## glyceraldehyde-3-phosphate dehydrogenase (phosphorylating) (AABR07028748.1) in Rattus norvegicus

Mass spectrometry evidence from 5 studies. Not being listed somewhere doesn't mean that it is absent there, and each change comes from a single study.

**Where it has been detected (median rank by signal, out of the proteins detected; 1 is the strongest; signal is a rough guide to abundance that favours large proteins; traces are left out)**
* bone marrow mesenchymal stromal cells; no. 32 of 7300 (1 study)
* skeletal muscle; no. 380 of 3400 (1 study)
* heart; no. 1500 of 6500 (2 studies, 1500 to 1600)
* lung; no. 1900 of 5100 (1 study)
* testis; no. 2400 of 5600 (1 study)

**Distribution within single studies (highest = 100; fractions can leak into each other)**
* skeletal muscle 100, kidney 42, lung 12, testis 9

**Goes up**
* 3 days of differentiation vs undifferentiated myoblasts, in membrane-enriched fraction of rat L6 myoblast cell line differentiated into myotubes: 1.8× (n=3)
* 7-day myotubes vs undifferentiated myoblasts, in membrane-enriched fraction of rat L6 myoblast cell line differentiated into myotubes: 3× (n=3)

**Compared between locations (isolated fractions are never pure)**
* lung vs kidney, in Rattus norvegicus: 3.6× lower (n=4)
* leg muscle vs kidney, in Rattus norvegicus: 2.6× higher (n=4)
* testis vs kidney, in Rattus norvegicus: 4× lower (n=4)